**BT_3358 (3-oxoacyl-[acyl-carrier-protein] synthase 2 (EC 2.3.1.179)) in Bacteroides thetaiotaomicron**

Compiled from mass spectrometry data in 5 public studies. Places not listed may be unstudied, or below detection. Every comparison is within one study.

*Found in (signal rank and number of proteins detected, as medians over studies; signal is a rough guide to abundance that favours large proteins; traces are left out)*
  cultured cells (Bacteroides thetaiotaomicron with Agathobacter rectalis)  no. 59 of 2000 (1 study)
  cultured cells  no. 95 of 1900 (4 studies, 63 to 160)

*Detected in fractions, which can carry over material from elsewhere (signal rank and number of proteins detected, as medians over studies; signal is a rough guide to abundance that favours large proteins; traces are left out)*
  cultured cells, membranes  no. 490 of 3200 (1 study)

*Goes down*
  egg-white protein vs glucose as sole carbon source — Bacteroides thetaiotaomicron VPI-5482 cultures in minimal medium — 2.7x (n=3)
  mucin vs glucose as sole carbon source — Bacteroides thetaiotaomicron VPI-5482 cultures in minimal medium — 2.6x (n=3)
  soy protein vs glucose as sole carbon source — Bacteroides thetaiotaomicron VPI-5482 cultures in minimal medium — 2.5x (n=3)
  yeast protein vs glucose as sole carbon source — Bacteroides thetaiotaomicron VPI-5482 cultures in minimal medium — 2.4x (n=3)